**Arabidopsis thaliana At1g77550 At1g77550**

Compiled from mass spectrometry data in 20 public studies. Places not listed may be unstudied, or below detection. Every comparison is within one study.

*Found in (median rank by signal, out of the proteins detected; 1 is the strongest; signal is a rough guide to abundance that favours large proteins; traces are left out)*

* root | rank 1800 of 7600 (3 studies, 1600 to 4000)
* embryo | rank 1000 of 1900 (1 study)
* cell suspension culture | rank 1700 of 4800 (1 study)
* mature pollen | rank 1700 of 3700 (1 study)
* cultured cells | rank 1700 of 3500 (3 studies, 1300 to 2100)
* whole plant | rank 2500 of 4900 (3 studies, 1800 to 2700)
* seedling | rank 3200 of 5800 (7 studies, 1400 to 3900)
* seed | rank 4000 of 7800 (1 study)

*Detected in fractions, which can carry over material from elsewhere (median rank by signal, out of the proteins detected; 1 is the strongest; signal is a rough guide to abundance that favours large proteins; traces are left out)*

* cell suspension culture, soluble fraction | rank 1200 of 6000 (1 study)

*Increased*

* proUBQ10::sfGFP-MfnG (OMY-producing) vs wild type — shoots of 14-day-old Arabidopsis thaliana seedlings grown on MS Gelzan plates — 1.8x (n=3)